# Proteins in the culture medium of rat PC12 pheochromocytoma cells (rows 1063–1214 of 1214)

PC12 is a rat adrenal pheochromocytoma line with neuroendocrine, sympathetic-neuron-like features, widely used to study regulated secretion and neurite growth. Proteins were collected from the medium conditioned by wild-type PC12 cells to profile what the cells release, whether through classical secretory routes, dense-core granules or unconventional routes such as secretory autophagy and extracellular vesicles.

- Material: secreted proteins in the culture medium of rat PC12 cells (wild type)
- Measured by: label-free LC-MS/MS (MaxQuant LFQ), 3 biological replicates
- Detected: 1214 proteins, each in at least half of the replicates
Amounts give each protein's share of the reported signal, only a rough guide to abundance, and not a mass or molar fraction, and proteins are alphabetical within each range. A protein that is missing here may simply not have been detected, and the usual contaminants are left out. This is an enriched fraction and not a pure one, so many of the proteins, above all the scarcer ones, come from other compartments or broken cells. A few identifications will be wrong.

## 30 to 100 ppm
- Adam17 (Disintegrin and metalloproteinase domain-containing protein 17) — known location: membrane
- Aldh7a1 (Alpha-aminoadipic semialdehyde dehydrogenase) — known location: cytoplasm and cytosol
- Atg5 (Autophagy protein 5) — known location: cytoplasm and preautophagosomal structure membrane
- Bag6 (Large proline-rich protein BAG6) — known location: cytoplasm and cytosol
- Bckdhb (2-oxoisovalerate dehydrogenase subunit beta, mitochondrial) — known location: mitochondrion
- Czib (CXXC motif containing zinc binding protein)
- Dnajc3 (DnaJ homolog subfamily C member 3) — known location: endoplasmic reticulum
- Eif2ak2 (Interferon-induced, double-stranded RNA-activated protein kinase) — known location: cytoplasm and nucleus
- Golph3 (Golgi phosphoprotein 3) — known location: Golgi and mitochondrion
- Gsk3a (Glycogen synthase kinase-3 alpha)
- Map1s (Microtubule-associated protein 1S) — known location: nucleus and cytoplasm
- Mapre3 (Microtubule-associated protein RP/EB family member 3) — known location: cytoplasm and cytoskeleton
- Mpst (3-mercaptopyruvate sulfurtransferase) — known location: cytoplasm and mitochondrion
- Nudcd2 (NudC domain-containing protein 2) — known location: chromosome and centromere
- Nup93 (Nuclear pore complex protein Nup93) — known location: nucleus and nuclear pore complex
- Oxct1 (Succinyl-CoA:3-ketoacid coenzyme A transferase 1, mitochondrial) — known location: mitochondrion
- Ppp2ca (Serine/threonine-protein phosphatase 2A catalytic subunit alpha isoform) — known location: cytoplasm and nucleus
- Ppp4c (Serine/threonine-protein phosphatase 4 catalytic subunit) — known location: cytoplasm and nucleus
- Psmb10 (Proteasome subunit beta type-10) — known location: cytoplasm and nucleus
- Rab3a (Ras-related protein Rab-3A) — known location: cytoplasm and cytosol
- Serpini1 (Neuroserpin) — known location: secreted and cytoplasmic vesicle
- Snx27 (Sorting nexin-27) — known location: early endosome membrane and cytoplasm
- Snx3 (Sorting nexin-3) — known location: early endosome and cytoplasmic vesicle
- Stx8 (Syntaxin-8) — known location: membrane
- Tfpi (Tissue factor pathway inhibitor) — known location: secreted
- Thrap3 (Thyroid hormone receptor-associated protein 3) — known location: nucleus and nucleoplasm
- Tmem30a (Cell cycle control protein 50A) — known location: membrane and Golgi
- Usp7 (Ubiquitin carboxyl-terminal hydrolase 7) — known location: nucleus and cytoplasm

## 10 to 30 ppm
- Abi1 (Abl interactor 1) — known location: cytoplasm and nucleus
- Ace (Angiotensin-converting enzyme) — known location: cell membrane and cytoplasm
- Acsl3 (Fatty acid CoA ligase Acsl3) — known location: mitochondrion and peroxisome
- Ak4 (Adenylate kinase 4, mitochondrial) — known location: mitochondrion
- Aldh5a1 (Succinate-semialdehyde dehydrogenase, mitochondrial) — known location: mitochondrion
- Angpt2 (Angiopoietin-2) — known location: secreted
- Araf (Serine/threonine-protein kinase A-Raf)
- Arfgef2 (Brefeldin A-inhibited guanine nucleotide-exchange protein 2) — known location: cytoplasm and membrane
- Arrdc1 (Arrestin domain-containing protein 1) — known location: cell membrane
- Atp2b3 (Plasma membrane calcium-transporting ATPase 3) — known location: cell membrane and presynaptic cell membrane
- Bckdha (2-oxoisovalerate dehydrogenase subunit alpha, mitochondrial) — known location: mitochondrion
- Bles03 (UPF0696 protein C11orf68 homolog)
- Bud31 (Protein BUD31 homolog) — known location: nucleus
- Cadm4 (Cell adhesion molecule 4) — known location: membrane
- Carm1 (Histone-arginine methyltransferase CARM1) — known location: nucleus and cytoplasm
- Ccdc22 (Coiled-coil domain-containing protein 22) — known location: endosome and cytoplasm
- Chp1 (Calcineurin B homologous protein 1) — known location: nucleus and cytoplasm
- Col1a1 (Collagen alpha-1(I) chain) — known location: secreted and extracellular space
- Copg2 (Coatomer subunit gamma-2) — known location: cytoplasm and cytosol
- Cpd (Carboxypeptidase D) — known location: cell membrane and nucleus
- Crip2 (Cysteine-rich protein 2)
- Dcaf8 (DDB1- and CUL4-associated factor 8) — known location: nucleus and cytoplasm
- Dctn4 (Dynactin subunit 4) — known location: cytoplasm and cytoskeleton
- Ddx21 (Nucleolar RNA helicase 2) — known location: nucleus and nucleolus
- Ddx39a (ATP-dependent RNA helicase DDX39A) — known location: nucleus and cytoplasm
- Ddx46 (Probable ATP-dependent RNA helicase DDX46) — known location: nucleus and cajal body
- Dhrs7b (Dehydrogenase/reductase SDR family member 7B) — known location: endoplasmic reticulum
- Dnajb6 (DnaJ homolog subfamily B member 6) — known location: cytoplasm and perinuclear region
- Elavl2 (ELAV-like protein 2)
- F11r (Junctional adhesion molecule A) — known location: cell junction and tight junction
- Fahd1 (Oxaloacetate tautomerase FAHD1, mitochondrial) — known location: mitochondrion and cytoplasm
- Fnbp1l (Formin-binding protein 1-like) — known location: cytoplasm and cytoskeleton
- Fuca2 (Plasma alpha-L-fucosidase) — known location: secreted
- Gfra1 (GDNF family receptor alpha-1) — known location: cell membrane and Golgi
- Grk2/Grk3 (Beta-adrenergic receptor kinase 1) — known location: cytoplasm and cell membrane
- Gstm7 (Glutathione S-transferase Mu 7) — known location: cytoplasm
- Hdgfl2 (Hepatoma-derived growth factor-related protein 2) — known location: nucleus and cytoplasm
- Hspa14 (Heat shock 70 kDa protein 14) — known location: cytoplasm and cytosol
- Hspbp1 (Hsp70-binding protein 1)
- Impdh1 (Inosine-5'-monophosphate dehydrogenase 1) — known location: cytoplasm and nucleus
- Irgm (Immunity-related GTPase family M protein) — known location: Golgi and cell membrane
- Itfg1 (T-cell immunomodulatory protein) — known location: secreted and cell membrane
- Ivd (Isovaleryl-CoA dehydrogenase, mitochondrial) — known location: mitochondrion
- Kif2a (Kinesin-like protein KIF2A) — known location: cytoplasm and cytoskeleton
- Lasp1 (LIM and SH3 domain protein 1) — known location: cytoplasm and cell cortex
- Lgals9 (Galectin-9) — known location: cytoplasm and nucleus
- Lhpp (Phospholysine phosphohistidine inorganic pyrophosphate phosphatase) — known location: cytoplasm and nucleus
- Lrrc7 (Leucine-rich repeat-containing protein 7) — known location: cytoplasm and postsynaptic density
- Map1a (Microtubule-associated protein 1A) — known location: cytoplasm and cytoskeleton
- Mccc1 (Methylcrotonoyl-CoA carboxylase subunit alpha, mitochondrial) — known location: mitochondrion
- Mif (Macrophage migration inhibitory factor) — known location: secreted and cytoplasm
- Mmp3 (Stromelysin-1) — known location: secreted and extracellular space
- Ncbp1 (Nuclear cap-binding protein subunit 1) — known location: nucleus and cytoplasm
- Ncln (BOS complex subunit NCLN) — known location: endoplasmic reticulum
- Ndufa11 (NADH dehydrogenase [ubiquinone] 1 alpha subcomplex subunit 11) — known location: mitochondrion
- Ndufs2 (NADH dehydrogenase [ubiquinone] iron-sulfur protein 2, mitochondrial) — known location: mitochondrion
- Nlgn2/Nlgn1 (Neuroligin-2) — known location: cell membrane and postsynaptic cell membrane
- Nlrx1 (NLR family member X1) — known location: mitochondrion
- Nptxr (Neuronal pentraxin receptor) — known location: membrane
- Ntrk1 (High affinity nerve growth factor receptor) — known location: cell membrane and early endosome membrane
- Nup54 (Nuclear pore complex protein Nup54) — known location: nucleus and nuclear pore complex
- Nup62 (Nuclear pore glycoprotein p62) — known location: nucleus and nuclear pore complex
- Nup88 (Nuclear pore complex protein Nup88) — known location: nucleus and nuclear pore complex
- Oga (Protein O-GlcNAcase) — known location: nucleus and cytoplasm
- Os9 (Protein OS-9) — known location: endoplasmic reticulum
- P2ry12 (P2Y purinoceptor 12) — known location: cell membrane
- P4ha1 (Prolyl 4-hydroxylase subunit alpha-1) — known location: endoplasmic reticulum
- Paics (Bifunctional phosphoribosylaminoimidazole carboxylase/phosphoribosylaminoimidazole succinocarboxamide synthetase)
- Pcdh8 (Protocadherin-8) — known location: cell membrane and cell projection
- Pelo (Protein pelota homolog) — known location: cytoplasm
- Pgam5 (Serine/threonine-protein phosphatase PGAM5, mitochondrial) — known location: mitochondrion
- Pgrmc2 (Membrane-associated progesterone receptor component 2) — known location: membrane and nucleus
- Phf5a (PHD finger-like domain-containing protein 5A) — known location: nucleus
- Pi4k2a (Phosphatidylinositol 4-kinase type 2-alpha) — known location: Golgi and membrane raft
- Pmpcb (Mitochondrial-processing peptidase subunit beta) — known location: mitochondrion
- Ppp1cc (Serine/threonine-protein phosphatase PP1-gamma catalytic subunit) — known location: cytoplasm and nucleus
- Ppp1r9b (Neurabin-2) — known location: cytoplasm and cytoskeleton
- Ppp2r5b (Serine/threonine-protein phosphatase 2A 56 kDa regulatory subunit beta isoform) — known location: cytoplasm
- Preb (Guanine nucleotide-exchange factor SEC12) — known location: endoplasmic reticulum and nucleus
- Prkar1b (cAMP-dependent protein kinase type I-beta regulatory subunit) — known location: cell membrane
- Prkar2b (cAMP-dependent protein kinase type II-beta regulatory subunit) — known location: cytoplasm and cell membrane
- Prkca (Protein kinase C alpha type) — known location: cytoplasm and cell membrane
- Prmt3 (Protein arginine N-methyltransferase 3) — known location: cytoplasm and cytosol
- Prpf6 (Pre-mRNA-processing factor 6) — known location: nucleus and nucleoplasm
- Prps2 (Ribose-phosphate pyrophosphokinase 2)
- Ptpn23 (Tyrosine-protein phosphatase non-receptor type 23) — known location: nucleus and cytoplasm
- Rab3gap1 (Rab3 GTPase-activating protein catalytic subunit) — known location: cytoplasm and endoplasmic reticulum
- Rab8a (Ras-related protein Rab-8A) — known location: cell membrane and Golgi
- Rae1 (mRNA export factor) — known location: cytoplasm and nucleus
- Rap1a (Ras-related protein Rap-1A) — known location: cell membrane and cytoplasm
- Ripor1 (Rho family-interacting cell polarization regulator 1) — known location: cytoplasm and Golgi
- Rps19 (Small ribosomal subunit protein eS19) — known location: cytoplasm and nucleus
- Rps6ka1/Mast1 (Ribosomal protein S6 kinase alpha-1) — known location: nucleus and cytoplasm
- Samm50 (Sorting and assembly machinery component 50 homolog) — known location: mitochondrion and cytoplasm
- Sardh (Sarcosine dehydrogenase, mitochondrial) — known location: mitochondrion
- Scamp1 (Secretory carrier-associated membrane protein 1) — known location: Golgi and recycling endosome membrane
- Scp2 (Sterol carrier protein 2) — known location: peroxisome and cytoplasm
- Scpep1 (Retinoid-inducible serine carboxypeptidase) — known location: secreted
- Sec13 (Protein SEC13 homolog) — known location: cytoplasmic vesicle and copii-coated vesicle membrane
- Serbp1 (SERPINE1 mRNA-binding protein 1) — known location: cytoplasm and nucleus
- Serinc1 (Serine incorporator 1) — known location: endoplasmic reticulum
- Serinc5 (Serine incorporator 5) — known location: cell membrane
- Sh3glb2 (Endophilin-B2) — known location: cytoplasm
- Skic8 (Superkiller complex protein 8) — known location: nucleus and cytoplasm
- Smpd3 (Sphingomyelin phosphodiesterase 3) — known location: Golgi and cell membrane
- Srsf5 (Serine/arginine-rich splicing factor 5) — known location: nucleus
- Stmn2 (Stathmin-2) — known location: cytoplasm and perinuclear region
- Strn3 (Striatin-3) — known location: cytoplasm and membrane
- Syt5 (Synaptotagmin-5) — known location: cytoplasmic vesicle and secretory vesicle
- Taok1 (Serine/threonine-protein kinase TAO1) — known location: cytoplasm
- Tcea1 (Transcription elongation factor A protein 1) — known location: nucleus
- Trim2 (Tripartite motif-containing protein 2)
- Tspan13 (Tetraspanin-13) — known location: membrane
- Ubr4 (E3 ubiquitin-protein ligase UBR4) — known location: cytoplasm and cytoskeleton
- Unc45a (Protein unc-45 homolog A) — known location: cytoplasm and perinuclear region
- Usp10 (Ubiquitin carboxyl-terminal hydrolase 10) — known location: cytoplasm and nucleus
- Vegfa (Vascular endothelial growth factor A) — known location: secreted
- Vps28 (Vacuolar protein sorting-associated protein 28 homolog) — known location: cytoplasm and endosome
- Zranb2 (Zinc finger Ran-binding domain-containing protein 2) — known location: nucleus

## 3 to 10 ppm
- Ccnd1 (G1/S-specific cyclin-D1) — known location: nucleus and cytoplasm
- Eif2b3 (Translation initiation factor eIF2B subunit gamma) — known location: cytoplasm and cytosol
- Golga7 (Golgin subfamily A member 7) — known location: Golgi
- Manba (Beta-mannosidase) — known location: lysosome
- Rab8b (Ras-related protein Rab-8B) — known location: cell membrane and cytoplasmic vesicle